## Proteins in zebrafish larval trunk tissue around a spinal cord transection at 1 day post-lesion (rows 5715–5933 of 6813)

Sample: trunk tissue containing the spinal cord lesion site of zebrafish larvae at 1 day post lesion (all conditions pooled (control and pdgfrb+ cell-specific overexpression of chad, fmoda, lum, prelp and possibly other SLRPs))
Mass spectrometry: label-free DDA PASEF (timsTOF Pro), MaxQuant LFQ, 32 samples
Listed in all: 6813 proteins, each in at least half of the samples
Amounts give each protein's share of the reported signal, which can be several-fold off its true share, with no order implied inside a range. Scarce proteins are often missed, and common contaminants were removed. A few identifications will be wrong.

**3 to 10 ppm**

| gene | protein name |
| --- | --- |
| A0A0R4IRZ1 | RNA helicase |
| A0A2R8Q3J7 | Plexin A1 |
| actmap | Actin maturation protease |
| adam17a | ADAM metallopeptidase domain 17a |
| ankrd16 | Ankyrin repeat domain 16 |
| ankrd49 | Ankyrin repeat domain 49 |
| anks4b | Ankyrin repeat and sterile alpha motif domain-containing 4B |
| arhgap12a | Rho GTPase-activating protein 12a |
| atm | Non-specific serine/threonine protein kinase |
| aven | Apoptosis, caspase activation inhibitor |
| bco2a | Beta-carotene oxygenase 2a |
| becn1 | Beclin-1 |
| braf | B-Raf proto-oncogene, serine/threonine kinase |
| brd7 | Bromodomain-containing 7 |
| brd8 | Bromodomain-containing 8 |
| brpf3b | Bromodomain and PHD finger-containing, 3b |
| btk | Tyrosine-protein kinase |
| c1galt1lb | Glycoprotein-N-acetylgalactosamine 3-beta-galactosyltransferase 1-B |
| CABZ01078549.1 | Protein FMC1 homolog |
| calb1 | Calbindin |
| capsla | Calcyphosine-like a |
| cars2 | Cysteinyl-tRNA synthetase |
| casp8l2 | Caspase 10, apoptosis-related cysteine peptidase |
| ccdc101 | SAGA complex-associated factor 29 |
| ccdc82 | Coiled-coil domain-containing 82 |
| chchd6b | Coiled-coil-helix-coiled-coil-helix domain-containing 6b |
| chmp2b | Charged multivesicular body protein 2b |
| chn1 | Chimerin (Chimaerin) 1 |
| chordc1a | Cysteine and histidine-rich domain (CHORD)-containing 1a |
| cica | Capicua transcriptional repressor a |
| clec16a | C-type lectin domain-containing 16A |
| cnnm4b | Cyclin and CBS domain divalent metal cation transport mediator 4b |
| cog1 | Conserved oligomeric Golgi complex subunit 1 |
| col18a1b | Collagen type XVIII alpha 1 chain b |
| cpb2 | Carboxypeptidase B2 (plasma) |
| cpped1 | Serine/threonine-protein phosphatase CPPED1 |
| crabp2b | Cellular retinoic acid-binding protein 2, b |
| crym | Ketimine reductase mu-crystallin |
| ctbp2a | C-terminal-binding protein 2a |
| cyp1d1 | Unspecific monooxygenase |
| dhrs13a.2 | Dehydrogenase/reductase (SDR family) member 13a, tandem duplicate 2 |
| dvl1b | Dishevelled segment polarity protein 1b |
| efr3a | EFR3 homolog A (S. cerevisiae) |
| endouc | Uridylate-specific endoribonuclease C |
| erap1a | Aminopeptidase |
| ergic1 | Endoplasmic reticulum-Golgi intermediate compartment protein 1 |
| esrra | Estrogen-related receptor alpha |
| evla | Ena/VASP-like protein |
| exog | Nuclease EXOG, mitochondrial |
| exosc1 | Exosome component 1 |
| f11r.2 | Junctional adhesion molecule 1 |
| faah2a | Fatty-acid amide hydrolase 2-A |
| fam208ab | DUF3715 domain-containing protein |
| fam21c | WASH complex subunit 2C |
| fam83h | Protein FAM83H |
| fastk | Fas-activated serine/threonine kinase |
| fbxo22 | F-box protein 22 |
| fbxo44.5 | Uncharacterized protein LOC445148 isoform b |
| fgfr1op | FGFR1 oncogene partner |
| fhod3a | Formin homology 2 domain-containing 3a |
| focad | Focadhesin |
| fynrk | Tyrosine-protein kinase |
| galt | Galactose-1-phosphate uridylyltransferase |
| gbp3 | Guanylate-binding protein 3 |
| gemin5 | Gem (nuclear organelle)-associated protein 5 |
| gga3a | Golgi-associated, gamma adaptin ear-containing, ARF-binding protein 3a |
| gnal | Guanine nucleotide-binding protein (G protein), alpha-activating activity polypeptide, olfactory type |
| gnl3l | Guanine nucleotide-binding protein-like 3 |
| gosr1 | Golgi SNAP receptor complex member 1 |
| gpatch8 | G patch domain-containing 8 |
| gpkow | G-patch domain and KOW motifs-containing protein |
| gpr107 | G protein-coupled receptor 107 |
| gpsm1b | G protein-signaling modulator 1b |
| hip1ra | Huntingtin-interacting protein 1-related a |
| hmg20a | High mobility group 20A |
| hmg20b | High mobility group 20B |
| homer3 | Homer scaffold protein 3b |
| hpf1 | Histone PARylation factor 1 |
| hspa4l | Heat shock protein 4-like |
| ift27 | Intraflagellar transport 27 homolog (Chlamydomonas) |
| ilkap | Integrin-linked kinase-associated serine/threonine phosphatase |
| itpr1 | Inositol 1,4,5-trisphosphate receptor, type 1b |
| itpr3 | Inositol 1,4,5-trisphosphate receptor, type 3 |
| jtb | Jumping translocation breakpoint |
| kat7b | Histone acetyltransferase |
| kidins220b | Kinase D-interacting substrate of 220 kDa B |
| kif3b | Kinesin-like protein KIF3B |
| lace1a | AFG1-like ATPase a |
| lig4 | DNA ligase |
| lin7a | Protein lin-7 homolog |
| lmtk2 | Lemur tyrosine kinase 2 |
| LOC100005008 | Arf-GAP with Rho-GAP domain, ANK repeat and PH domain-containing protein 1 |
| LOC100151335 | PI-PLC X domain-containing protein 1 |
| LOC100537244 | Myosin regulatory light chain 2a |
| LOC101885612 | Si:ch73-42p12.2 |
| LOC557301 | Cocaine- and amphetamine-regulated transcript 3 |
| loxl2a | Lysyl oxidase homolog 2A |
| lyn | Tyrosine-protein kinase |
| mcrs1 | Microspherule protein 1 |
| med15 | Mediator of RNA polymerase II transcription subunit 15 |
| med6 | Mediator of RNA polymerase II transcription subunit 6 |
| mfap1 | Microfibril-associated protein 1 |
| mfge8b | Milk fat globule EGF and factor V/VIII domain-containing b |
| micall1a | MICAL-like 1a |
| mipepb | Mitochondrial intermediate peptidase isoform X2 |
| mpp6b | Membrane protein, palmitoylated 6b (MAGUK p55 subfamily member 6) |
| mrpl30 | 39S ribosomal protein L30, mitochondrial |
| mterf3 | Mitochondrial transcription termination factor 3 |
| mthfd1a | C-1-tetrahydrofolate synthase, cytoplasmic |
| mvb12a | Multivesicular body subunit 12A |
| myo6b | Unconventional myosin-6 |
| nars2 | Asparagine--tRNA ligase |
| ncapd3 | Condensin-2 complex subunit D3 |
| ncoa3 | Nuclear receptor coactivator 3 |
| ndufa4 | Cytochrome c oxidase subunit NDUFA4 |
| noa1 | Nitric oxide-associated 1 |
| nrp1a | Neuropilin-1a |
| nt5c2l1 | 5-nucleotidase, cytosolic II,-like 1 |
| nt5dc1 | 5-nucleotidase domain-containing 1 |
| nubpl | Nucleotide-binding protein-like |
| nus1 | Dehydrodolichyl diphosphate synthase complex subunit nus1 |
| orc3 | Origin recognition complex subunit 3 |
| papolg | Polynucleotide adenylyltransferase |
| pdgfra | Platelet-derived growth factor receptor alpha |
| pdzd8 | PDZ domain-containing 8 |
| pgm2l1 | Phosphoglucomutase 2-like 1 |
| pik3r2 | Phosphoinositide-3-kinase, regulatory subunit 2 (beta) |
| plxnb1b | Plexin b1b |
| pole4 | Polymerase (DNA-directed), epsilon 4, accessory subunit |
| polr3h | Polymerase (RNA) III (DNA directed) polypeptide H |
| ppfibp2b | PPFIA-binding protein 2b |
| ppm1e | Protein phosphatase, Mg2+/Mn2+-dependent, 1E |
| ppp1r9ba | PDZ domain-containing protein |
| ppp2r5c | Serine/threonine protein phosphatase 2A regulatory subunit |
| prcp | Prolylcarboxypeptidase (Angiotensinase c) |
| prkcbp1l | Protein kinase C-binding protein 1,-like |
| prpf4bb | PRP4 pre-mRNA-processing factor 4 homolog |
| prss59.2 | Serine protease 59, tandem duplicate 2 |
| psmg3 | Proteasome (Prosome, macropain) assembly Chaperone 3 |
| ptpn9a | Protein tyrosine phosphatase non-receptor type 9a |
| ptprea | Protein tyrosine phosphatase receptor type Ea |
| pum2 | Pumilio RNA-binding family member 2 |
| qtrt1 | Queuine tRNA-ribosyltransferase catalytic subunit 1 |
| rad23ab | UV excision repair protein RAD23 |
| rapgef1b | Rap guanine nucleotide exchange factor (GEF) 1b |
| rassf3 | Ras association domain family member 3 |
| rbm15b | RNA-binding motif protein 15B |
| rbm5 | RNA-binding motif protein 5 |
| rbx1 | Rbx1 protein |
| rdh14b | Retinol dehydrogenase 14b |
| rgcc | Regulator of cell cycle |
| rif1 | Replication timing regulatory factor 1 |
| rimoc1 | RAB7A-interacting MON1-CCZ1 complex subunit 1 |
| rnmtl1b | rRNA methyltransferase 3B, mitochondrial |
| rpl37 | Ribosomal protein L37 |
| rptor | Regulatory-associated protein of MTOR, complex 1 |
| rragcb | Ras-related GTP-binding protein |
| rreb1b | Ras-responsive element-binding protein 1b |
| rwdd | RWD domain-containing 4 |
| scrn3 | Secernin-3 |
| sde2 | Splicing regulator SDE2 |
| sema4e | Semaphorin-4E |
| sesn1 | Sestrin 1 |
| setdb1a | Histone-lysine N-methyltransferase SETDB1-A |
| sh3glb1b | Endophilin-B1 |
| shbg | Sex hormone-binding globulin |
| si:cabz01090193.1 | Si:cabz01090193.1 |
| si:ch1073-219n12.1 | Protein phosphatase 1 regulatory subunit 9A-like A |
| si:ch211-125e6.7 | Uncharacterized protein LOC100002541 precursor |
| si:ch211-214b16.3 | NACHT domain-containing protein |
| si:ch211-245n8.2 | Zinc finger protein 1110 |
| si:ch73-182a11.2 | Importin-13 |
| si:ch73-78o10.1 | E3 ubiquitin-protein ligase |
| si:ch73-95l15.5 | Early endosome antigen 1 |
| si:dkey-102f14.5 | Si:dkey-102f14.5 |
| si:dkey-21e2.4 | Si:dkey-21e2.8 |
| si:dkey-36g24.3 | Coenzyme Q8A, genome duplicate b |
| si:dkey-6n6.2 | Si:dkey-6n6.2 |
| sin3aa | SIN3 transcription regulator family member Aa |
| slc4a2b | Anion exchange protein |
| smad1 | Mothers against decapentaplegic homolog 1 |
| smad2 | Mothers against decapentaplegic homolog 2 |
| smarcc1b | SWI/SNF-related, matrix-associated, actin-dependent regulator of chromatin, subfamily c, member 1b |
| smpd1 | Sphingomyelin phosphodiesterase |
| stim2 | Tromal interaction molecule 2a |
| strip2 | Striatin-interacting protein 2 |
| surf1 | SURF1-like protein |
| surf2 | Surfeit 2 |
| synpo | Synaptopodin |
| tagln3b | Transgelin |
| tcf25 | Transcription factor 25 (basic helix-loop-helix) |
| tom1 | Target of myb1 membrane-trafficking protein |
| tra2b | Transformer 2 beta homolog |
| trappc6b | Trafficking protein particle complex subunit 6b |
| trappc6bl | Trafficking protein particle complex 6b-like |
| trip10 | Cdc42-interacting protein 4 homolog |
| trmt44 | tRNA (uracil-O(2)-)-methyltransferase |
| trub1 | TruB pseudouridine (psi) synthase family member 1 |
| tubgcp4 | Gamma-tubulin complex component |
| ube3b | HECT-type E3 ubiquitin transferase |
| uck2b | Uridine-cytidine kinase 2-B |
| uri1 | URI1 prefoldin-like chaperone |
| uxt | Ubiquitously-expressed, prefoldin-like chaperone |
| vaspa | Vasodilator-stimulated phosphoprotein a |
| vdra | Vitamin D3 receptor A |
| vps33a | VPS33A core subunit of CORVET and HOPS complexes |
| vps51 | Vacuolar protein sorting-associated protein 51 homolog |
| vps8 | VPS8 subunit of CORVET complex |
| vwde | von Willebrand factor D and EGF domains |
| wdr45 | WD repeat domain phosphoinositide-interacting protein 4 |
| wdr45b | WD repeat domain phosphoinositide-interacting protein 3 |
| wu:fj29h11 | Wu:fj29h11 |
| xdh | Xanthine dehydrogenase |
| yjefn3 | YjeF N-terminal domain-containing 3 |
| zgc:113333 | Beta-N-acetylhexosaminidase |
| zgc:163098 | Uncharacterized protein LOC100037380 |
| zgc:171480 | 39S ribosomal protein L55, mitochondrial |
| zgc:65997 | Uncharacterized protein LOC794398 |
| zmym4 | Zinc finger, MYM-type 4 |